Trypanosoma cruzi C4B63_23g40 Putative mitochondrial protein 99

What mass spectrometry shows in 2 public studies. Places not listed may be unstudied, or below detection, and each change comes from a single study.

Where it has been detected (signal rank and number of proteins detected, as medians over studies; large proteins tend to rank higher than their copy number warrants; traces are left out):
• cultured cells; #870 of 3200 (1 study)
• cultured cells (Trypanosoma cruzi with Rattus norvegicus); #2100 of 3100 (1 study)

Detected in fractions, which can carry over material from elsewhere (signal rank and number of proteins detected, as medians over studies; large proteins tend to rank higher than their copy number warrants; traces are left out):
• cultured cells, soluble fraction; #420 of 2000 (1 study)

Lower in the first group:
• metacyclic trypomastigotes vs epimastigotes — Trypanosoma cruzi Sylvio X10 metacyclic trypomastigotes purified from culture vs Trypanosoma cruzi Sylvio X10 epimastigotes from axenic culture — 2.1× (n=4)
• amastigotes vs epimastigotes — Trypanosoma cruzi Sylvio X10 amastigotes purified from infected H9-C2 cardiomyocyte cultures vs Trypanosoma cruzi Sylvio X10 epimastigotes from axenic culture — 4.3× (n=4)
• cell-derived trypomastigotes vs epimastigotes — Trypanosoma cruzi Sylvio X10 cell culture-derived trypomastigotes from infected H9-C2 cardiomyocyte cultures vs Trypanosoma cruzi Sylvio X10 epimastigotes from axenic culture — 2.7× (n=4)